Bordetella pertussis rpsA, 30S ribosomal protein S1

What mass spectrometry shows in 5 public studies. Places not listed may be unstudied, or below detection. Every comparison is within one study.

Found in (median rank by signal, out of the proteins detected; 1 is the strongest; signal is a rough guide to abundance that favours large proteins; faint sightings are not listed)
  cultured cells	rank 79 of 1500 (4 studies, 33 to 110)

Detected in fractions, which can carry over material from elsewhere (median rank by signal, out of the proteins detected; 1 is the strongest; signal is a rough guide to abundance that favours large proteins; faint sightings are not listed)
  cultured cells, culture medium	rank 110 of 710 (1 study)

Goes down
  TCA-precipitated culture supernatant of Bordetella pertussis Tohama I grown in Stainer-Scholte medium | JN1 rplN 5'-UTR mutant vs wild type | 1.7× (n=3)
  Bordetella pertussis Tohama I cells from batch bioreactor cultures in chemically defined Stainer-Scholte-derived medium | 18 h 45 min vs 12 h of batch culture | 1.5× (n=3)